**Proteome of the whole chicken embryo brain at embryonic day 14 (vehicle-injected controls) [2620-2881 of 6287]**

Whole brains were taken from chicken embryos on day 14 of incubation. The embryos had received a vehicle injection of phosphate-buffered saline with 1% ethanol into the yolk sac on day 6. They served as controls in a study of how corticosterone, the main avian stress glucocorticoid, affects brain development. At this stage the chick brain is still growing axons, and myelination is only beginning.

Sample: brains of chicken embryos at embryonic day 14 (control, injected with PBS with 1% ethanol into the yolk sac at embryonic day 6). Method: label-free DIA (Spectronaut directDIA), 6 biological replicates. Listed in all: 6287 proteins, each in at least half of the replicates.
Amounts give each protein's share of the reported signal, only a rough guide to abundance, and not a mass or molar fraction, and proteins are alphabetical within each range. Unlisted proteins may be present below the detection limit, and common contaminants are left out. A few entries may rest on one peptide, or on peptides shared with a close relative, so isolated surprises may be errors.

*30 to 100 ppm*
A0A8V0WZV8 (Abhydrolase domain containing 16A, phospholipase); A0A8V0Y9I1 (Cadherin domain-containing protein); A0A8V0ZIN8 (Coenzyme A synthase); A0A8V1A3P1 (Cellular retinoic acid binding protein 2); A2M (Alpha-2-macroglobulin) [A0A8V0ZKI9]; ABCA5 (ATP binding cassette subfamily A member 5) [A0A8V1ANP1]; ABHD12B (AB hydrolase-1 domain-containing protein) [A0A8V0ZB68]; ABLIM2 (Actin binding LIM protein family member 2) [A0A8V0Y6Y3]; ACADS (Acyl-CoA dehydrogenase, C-2 to C-3 short chain) [A0A8V0ZT56]; AFAP1 (Actin filament-associated protein 1) [Q90738]; AIP (Aryl-hydrocarbon receptor-interacting protein) [Q7T048]; AK3 (GTP:AMP phosphotransferase AK3, mitochondrial) [A0A8V0Y9V8]; AKT1 (RAC-alpha serine/threonine-protein kinase) [A0A3Q2U4X3]; APEH (Acylamino-acid-releasing enzyme) [A0A8V1A3K8]; APOA2 (Apolipoprotein A-II) [A0A8V1AEU3]; APPL1 (Adaptor protein, phosphotyrosine interacting with PH domain and leucine zipper 1) [A0A8V1A6X4]; ARFGAP2 (ADP ribosylation factor GTPase activating protein 2) [A0A1D5PQF9]; ARMC1 (Armadillo repeat-containing protein 1) [Q5ZMQ0]; ASAH1 (ceramidase) [R4GH41]; ASAP2 (ArfGAP with SH3 domain, ankyrin repeat and PH domain 2) [A0A8V0X8U3]; ASCC1 (Activating signal cointegrator 1 complex subunit 1) [A0A1D5PKQ5]; ATP2C1 (Calcium-transporting ATPase) [A0A8V0Z6R9]; ATP6AP1 (ATPase H+ transporting accessory protein 1) [A0A8V0X6K8]; ATRN (Attractin) [A0A8V0ZBQ2]; B3GALT6 (Hexosyltransferase) [A0A8V0ZK44]; B3GLCT (Beta 3-glucosyltransferase) [A0A8V0XMA2]; BCAS1 (Myelin basic protein) [A0A8V0YKU4]; BCKDHA (2-oxoisovalerate dehydrogenase subunit alpha) [A0A8V0XT09]; BDH2 (3-hydroxybutyrate dehydrogenase 2) [A0A8V0YS74]; BRD2 (Bromodomain containing 2) [A0A8V0XCC0].
BRINP1 (BMP/retinoic acid-inducible neural-specific protein 1) [Q7ZZR3]; BSN (Bassoon presynaptic cytomatrix protein) [A0A8V1AFZ0]; C18orf32 (CR032 protein) [A0A8V0YA13]; C19orf12 (C19orf12 homolog) [A0A8V0ZYV2]; CACNB1 (Voltage-dependent L-type calcium channel subunit beta-1) [A0A8V0ZLW6]; CAMKK2 (Protein kinase domain-containing protein) [A0A8V1A1Z2]; CAPN1 (Calpain 1) [A0A8V0XAS9]; CAPN2 (Calpain-2 catalytic subunit) [Q92178]; CAPNS2 (Lysophosphatidylcholine acyltransferase 2) [A0A8V1A6T0]; CBL (E3 ubiquitin-protein ligase CBL) [A0A8V0ZY53]; CBS (Cystathionine beta-synthase) [A0A8V0Y6C9]; CCDC181 (Coiled-coil domain-containing protein 181) [A0A8V0XK52]; CCDC43 (Coiled-coil domain-containing protein 43) [Q5ZK95]; CCZ1 (Vacuolar fusion protein CCZ1 homolog) [Q5ZLN2]; CDC40 (Cell division cycle 40) [F1NQ45]; CDC73 (Parafibromin) [Q5ZLM0]; CDH6 (Cadherin-6) [Q90762]; CLCN6 (Chloride channel protein) [A0A8V0Z1Q1]; CLGN (Calmegin) [A0A8V0XWB1]; CLUH (Clustered mitochondria protein homolog) [A0A8V1AJC1]; CPNE3 (Copine 3) [A0A8V0YMC1]; CPNE4 (Copine 4) [A0A1D5PNI0]; CRTC1 (CREB regulated transcription coactivator 1) [A0A8V1ACW9]; CTSL (Procathepsin L) [P09648]; CUL2 (Cullin 2) [A0A8V0XHD8]; CYB5R2 (NADH-cytochrome b5 reductase 2) [Q5ZHX7]; DAB2IP (DAB2 interacting protein) [A0A3Q3AIJ6]; DAGLA (sn-1-specific diacylglycerol lipase) [A0A8V0ZB80]; DCUN1D1 (DCN1-like protein 1) [Q5ZKU1]; DER (D-erythrulose reductase) [Q8JIS3].
DERL1 (Derlin) [A0A8V0YBD2]; DHRS4 (Dehydrogenase/reductase 4) [A0A8V0XNP4]; DNAJA3 (DnaJ heat shock protein family (Hsp40) member A3) [A0A8V0YYQ0]; DNAJC3 (DnaJ homolog subfamily C member 3) [Q5ZI13]; DTD1 (D-aminoacyl-tRNA deacylase) [A0A8V0Z6M4]; DUSP23 (Dual specificity phosphatase 23) [A0A8V1AK42]; DVL2 (Dishevelled segment polarity protein 3) [A0A8V0Z2Y5]; DYRK1A (dual-specificity kinase) [A0A8V0YIV6]; EBF3 (EBF transcription factor 3) [A0A8V0X533]; ELFN2 (Extracellular leucine rich repeat and fibronectin type III domain containing 2) [F1NE81]; EMC8 (ER membrane protein complex subunit 8) [F1N8E6]; F2 (Prothrombin) [A0A8V0ZY87]; FAAH (Fatty acid amide hydrolase) [A0A8V1A9I7]; FAM129A (Family with sequence similarity 129 member A) [A0A8V0Y640]; FAM175B (Family with sequence similarity 175 member B) [A0A8V0X7S6]; FAM210A (Protein FAM210A) [Q5ZML6]; FANCD2 (Fanconi anemia complementation group D2) [A0A8V1A3Y9]; FKBP11 (peptidylprolyl isomerase) [A0A8V0ZIR3]; FN3KRP (protein-ribulosamine 3-kinase) [A0A8V1AK86]; FRY (FRY microtubule binding protein) [A0A8V0XTH0]; GAA2 (P-type domain-containing protein) [A0A8V0Z4C3]; GAL10 (Gallinacin-10) [Q6QLQ9]; GBF1 (Golgi brefeldin A resistant guanine nucleotide exchange factor 1) [A0A8V0ZEY4]; GEMIN2 (Gem-associated protein 2) [A0A8V0XQE1]; GFRA2 (GDNF family receptor alpha-2) [O13157]; GGA1 (Golgi associated, gamma adaptin ear containing, ARF binding protein 1) [A0A8V0YPD5]; GGA3 (Golgi associated, gamma adaptin ear containing, ARF binding protein 3) [A0A8V1AES0]; GHITM (Growth hormone inducible transmembrane protein) [A0A8V0Y2G5]; GLYR1 (Cytokine-like nuclear factor N-PAC) [Q5ZLS7]; GMDS (GDP-mannose 4,6-dehydratase) [A0A1D5PD70].
GMPPA (GDP-mannose pyrophosphorylase A) [A0A8V0Z4W5]; GOLM2 (Protein GOLM2) [Q5ZKQ5]; GOPC (Golgi associated PDZ and coiled-coil motif containing) [A0A8V0YF77]; GRK2 (G protein-coupled receptor kinase) [A0A8V0ZTS7]; GRM7 (Glutamate metabotropic receptor 7) [A0A8V0Z3V1]; GSTZ1 (maleylacetoacetate isomerase) [A0A1D5PN41]; GUCY1A2 (guanylate cyclase) [A0A8V0XPM0]; HCFC2 (Host cell factor C2) [A0A8V0Y6J2]; HMGCR (3-hydroxy-3-methylglutaryl coenzyme A reductase) [A0A8V0Y352]; HTATSF1 (HIV-1 Tat specific factor 1) [F1P1G7]; HTRA2 (HtrA serine peptidase 2) [A0A8V0XKW4]; HYI (Putative hydroxypyruvate isomerase) [A0A8V0ZK35]; ILK (Scaffold protein ILK) [Q9DF58]; INSR (Tyrosine-protein kinase receptor) [A0A1D5P6T3]; INTS2 (Integrator complex subunit 2) [Q5ZKU4]; ITCH (E3 ubiquitin-protein ligase) [A0A8V0ZZG2]; KATNAL1 (Multifunctional fusion protein) [A0A8V0XRV3]; KATNB1 (Katanin p80 WD40 repeat-containing subunit B1) [Q5ZIU8]; Kifbp (KIF-binding protein) [Q5ZIL9]; LAMTOR3 (Ragulator complex protein LAMTOR3) [Q5ZIP2]; LMAN1L (Lectin, mannose binding 1 like) [A0A8V0Y0V5]; LOC101748987 (FCH and mu domain containing endocytic adaptor 1) [A0A8V1AF25]; LOC101749352 (Maestro heat like repeat family member 1) [A0A1D5PUD1]; LOC107049580 (BolA family member 1) [A0A8V1AE96]; LOC107049953 (Semaphorin 4C) [A0A8V0ZKQ5]; LOC107050335 (non-specific serine/threonine protein kinase) [A0A8V0XG16]; LOC107051159 (Laminin G domain-containing protein) [A0A8V0X319]; LOC107051359 (N-acetyl-D-glucosamine kinase) [A0A8V0Z0D1]; LOC121106454 (Leucine rich repeat and Ig domain containing 2) [A0A8V0XM05]; LOC121108714 (Gcp-like domain-containing protein) [A0A8V0WZH1].
LOC121108973 (UDENN domain-containing protein) [A0A8V0X7A5]; LOC421792 (Rhodanese domain-containing protein) [A0A8V0XLX3]; LOC430910 (Transcription factor BTF3) [A0A8V0YMU1]; MAOA (Amine oxidase) [A0A8V0YA17]; MARK1 (non-specific serine/threonine protein kinase) [A0A1D5PF65]; MCM3 (DNA replication licensing factor MCM3) [F1NFJ0]; MCM6 (DNA replication licensing factor MCM6) [A0A8V0ZBL0]; MFSD5 (Molybdate-anion transporter) [A0A1D5PLZ5]; MGRN1 (E3 ubiquitin-protein ligase) [A0A8V0Z4C8]; MIA3 (MIA family member 3, ER export factor) [A0A8V0YZN6]; MICAL3 (F-actin monooxygenase) [A0A3Q2TTZ5]; MICALL1 (MICAL like 1) [A0A8V0Y9J2]; MLEC (Malectin) [A0A8V1A1R4]; MMS19 (MMS19 nucleotide excision repair protein) [A0A8V0ZLK5]; MOB2 (MOB kinase activator 2) [A0A1D5P6C3]; MPP2 (MAGUK p55 scaffold protein 2) [A0A8V0ZUJ8]; MRPL23 (Mitochondrial ribosomal protein L23) [F1NVZ3]; MRPL28 (Large ribosomal subunit protein bL28m) [F6UK13]; MRPL40 (Large ribosomal subunit protein mL40) [A0A8V0ZSC7]; MRPL50 (Large ribosomal subunit protein mL50) [Q5ZLC1]; MRPL55 (39S ribosomal protein L55, mitochondrial) [A0A8V1A5A9]; MRPS22 (Mitochondrial ribosomal protein S22) [A0A8V1A408]; MRPS5 (Mitochondrial ribosomal protein S5) [A0A8V0YRW8]; MSH6 (DNA mismatch repair protein) [A0A8V0ZA96]; MSI2 (Musashi RNA binding protein 2) [A0A8V1ADD2]; MSTO1 (Protein misato homolog 1) [A0A8V1ADR0]; MT-ND6 (NADH-ubiquinone oxidoreductase chain 6) [P18941]; MTOR (Serine/threonine-protein kinase TOR) [F1NUX4]; MUT (Methylmalonyl-CoA mutase, mitochondrial) [A0A8V0XRP4]; MYH1B (Myosin-1B) [P02565].
MYL1 (Myosin light chain 1, skeletal muscle isoform) [P02604]; MYO1B (Myosin IB) [A0A8V0YG88]; MYO3AL (Myosin-IIIb-like) [A0A8V0Y8X4]; MYT1L (Myelin transcription factor 1 like) [A0A8V0X9K5]; NAA25 (N(alpha)-acetyltransferase 25, NatB auxiliary subunit) [A0A1D5P768]; NAA35 (N-alpha-acetyltransferase 35, NatC auxiliary subunit) [Q5ZHV2]; NAT (Arylamine N-acetyltransferase, liver isozyme) [P12275]; NBAS (NBAS subunit of NRZ tethering complex) [A0A8V0XBZ7]; NCEH1 (Neutral cholesterol ester hydrolase 1) [F1NF25]; NCOA5 (Nuclear receptor coactivator 5) [A0A8V0YKC6]; NEMF (Nuclear export mediator factor) [A0A8V0Z307]; NHLRC2 (NHL repeat-containing protein 2) [Q5ZI67]; NKAIN4 (Sodium/potassium-transporting ATPase subunit beta-1-interacting protein) [A0A8V0ZWI6]; NME1 (Nucleoside diphosphate kinase) [F1N910]; NMT1 (Glycylpeptide N-tetradecanoyltransferase) [A0A1L1RKT0]; NT5DC2 (5'-nucleotidase domain containing 2) [A0A8V1ABU2]; NUDT14 (Nudix hydrolase 14) [A0A8V0ZB74]; NUP155 (Nucleoporin 155) [F1NPS0]; NUP35 (Nucleoporin NUP53) [A0A8V0Y885]; NUP37 (Nucleoporin 37) [A0A8V0YCU0]; NXN (Nucleoredoxin) [A0A8V1ANR5]; OCRL (phosphoinositide 5-phosphatase) [A0A8V0YR87]; ORMDL2 (ORM1-like protein 2) [Q5ZIU0]; OSBP2 (Oxysterol-binding protein) [A0A8V0X6V4]; OSBPL8 (Oxysterol-binding protein) [A0A8V0YMJ1]; OSBPL9 (Oxysterol-binding protein) [A0A8V1AEH2]; P30374 (Ribonuclease homolog); PAK5 (non-specific serine/threonine protein kinase) [A0A8V0YZF2]; PCDH10 (Protocadherin 10) [A0A8V0Y0X5]; PCDH11X (Cadherin domain-containing protein) [A0A1D5NT53].
PCYOX1 (Prenylcysteine oxidase 1) [A0A8V0Z6I7]; PDPK1 (3-phosphoinositide-dependent protein kinase 1) [A0A1D5PJA6]; PDPR (Pyruvate dehydrogenase phosphatase regulatory subunit) [F1NG59]; PELO (Protein pelota homolog) [Q5ZK01]; PENK (Proenkephalin) [E1C652]; PEX14 (Peroxisomal membrane protein PEX14) [A0A8V0YR24]; PIN4 (Peptidyl-prolyl cis-trans isomerase) [F1NCD7]; PITRM1 (Pitrilysin metalloproteinase 1) [A0A8V0XRX1]; PLXNC1 (Plexin C1) [A0A8V0YE51]; PMPCA (Peptidase, mitochondrial processing alpha subunit) [A0A8V1ACJ0]; PMVK (Phosphomevalonate kinase) [A0A8V1A630]; PPFIA4 (PTPRF interacting protein alpha 4) [A0A8V1A441]; PPOX (Protoporphyrinogen oxidase) [A0A8V1AGW8]; PRPF40A (Pre-mRNA processing factor 40 homolog A) [A0A8V0Y589]; PTPN5 (protein-tyrosine-phosphatase) [A0A8V1A297]; PTPN9 (Protein tyrosine phosphatase, non-receptor type 9) [A0A8V0ZCL0]; PTPRG (protein-tyrosine-phosphatase) [A0A8V0ZFR0]; PTRH2 (aminoacyl-tRNA hydrolase) [E1BWS4]; RANBP10 (RAN binding protein 10) [F1NUL5]; RASA3 (RAS p21 protein activator 3) [A0A8V0YH79]; RBM10 (RNA binding motif protein 10) [A0A1D5PQ66]; RBM8A (RNA binding motif protein 8A) [A0A8V1ADP2]; REEP2 (Receptor expression-enhancing protein) [A0A8V0YGX4]; RELN (Reelin) [A0A8V0Y3D5]; RFTN1 (Raftlin) [Q7SZI5]; RGS6 (Regulator of G protein signaling 6) [A0A8V0ZBT4]; RIDA (Reactive intermediate imine deaminase A homolog) [A0A8V0YC17]; ROCK2 (non-specific serine/threonine protein kinase) [A0A8V0XE48]; SAMHD1 (Deoxynucleoside triphosphate triphosphohydrolase SAMHD1) [Q5ZJL9]; SARDH (Sarcosine dehydrogenase) [A0A8V1AFU8].
SBF1 (SET binding factor 1) [A0A1D5PEM8]; SCYL1 (Protein kinase domain-containing protein) [A0A8V0X7W2]; SDC3 (Syndecan-3) [P26261]; SEC31B (SEC31 homolog B, COPII coat complex component) [A0A8V0ZFZ7]; SEC63 (SEC63 homolog, protein translocation regulator) [A0A8V0YP44]; SELENOS (Selenoprotein S) [E1C5C5]; SEMA7A (Semaphorin 7A (John Milton Hagen blood group)) [A0A8V0ZB91]; SF3B4 (Splicing factor 3b subunit 4) [H9L019]; SFXN5 (Sidoreflexin) [A0A8V0YZC2]; SH3PXD2A (SH3 and PX domains 2A) [A0A3Q2U9A8]; SLC16A2 (Monocarboxylate transporter 8) [A0A142EGP9]; SMARCA1 (SWI/SNF related, matrix associated, actin dependent regulator of chromatin, subfamily a, member 1) [A0A8V0YTR6]; SMARCE1 (SWI/SNF related, matrix associated, actin dependent regulator of chromatin, subfamily e, member 1) [A0A1L1RRC3]; SMDT1 (Essential MCU regulator, mitochondrial) [F1NJF9]; SON (SON DNA and RNA binding protein) [A0A8V0YE42]; SORCS2 (Sortilin related VPS10 domain containing receptor 2) [A0A8V0Y5T2]; SPINK2 (Trypsin inhibitor ClTI-1) [P85000]; STK3 (non-specific serine/threonine protein kinase) [A0A1D5PA08]; STRIP1 (Striatin interacting protein 1) [A0A1D5PKP4]; SUPT6H (Transcription elongation factor spt6) [A0A8V1AIS5]; SYAP1 (Synapse associated protein 1) [A0A8V0XCH1]; SYP (Synaptophysin) [A0A8V0ZAK5]; SYT7 (Synaptotagmin 7) [A0A8V0ZDM6]; TARS2 (threonine--tRNA ligase) [A0A8V1AKI4]; TAX1BP1 (Tax1 binding protein 1) [A0A8V0X2G1]; TCEA1 (Transcription elongation factor) [A0A8V0XD38]; TCOF1 (Treacle ribosome biosis factor 1) [A0A8V0YL15]; TCP11L1 (T-complex 11 like 1) [A0A8V0ZIR8]; THOC1 (THO complex 1) [A0A1L1RME0]; TIMM44 (Mitochondrial import inner membrane translocase subunit TIM44) [F1NU71].
TMEM106B (Transmembrane protein 106B) [A0A1D5PUI5]; TMEM55A (Phosphatidylinositol-4,5-bisphosphate 4-phosphatase) [A0A1D5PD65]; TNPO3 (Transportin 3) [A0A8V0XRY4]; TPPNR1L (Ig-like domain-containing protein) [A0A8V0YEJ6]; TPRKB (TP53RK binding protein) [E1BXT5]; TRAPPC11 (Trafficking protein particle complex subunit 11) [Q5ZI89]; TRIM28 (Tripartite motif containing 28) [A0A8V0XCY7]; TSPAN3 (Tetraspanin) [E1C6E5]; TTC37 (Tetratricopeptide repeat domain 37) [E1C576]; UBA5 (Ubiquitin-like modifier-activating enzyme 5) [A0A8V0Z9M9]; UBE2H (Ubiquitin conjugating enzyme E2 H) [A0A8V0XLH3]; UBP1 (Upstream binding protein 1) [A0A8V0Z5E0]; UFSP2 (Ufm1-specific protease 2) [Q5ZIF3]; UNC119 (Unc-119 lipid binding chaperone) [A0A8V1AI80]; UNC119B (Unc-119 lipid binding chaperone B) [A0A8V0ZK85]; UPP1 (Uridine phosphorylase) [A0A8V0X0J3]; VMP1 (Vacuole membrane protein 1) [A0A8V1AH58]; VPS11 (Vacuolar protein sorting-associated protein 11 homolog) [A0A3Q2TTF9]; VPS13C (Vacuolar protein sorting 13 homolog C) [A0A8V0ZTJ1]; VPS39 (VPS39 subunit of HOPS complex) [A0A1D5P704]; XRN2 (5'-3' exoribonuclease 2) [Q5ZIP4]; ZC3H15 (Zinc finger CCCH domain-containing protein 15) [Q5H7N8].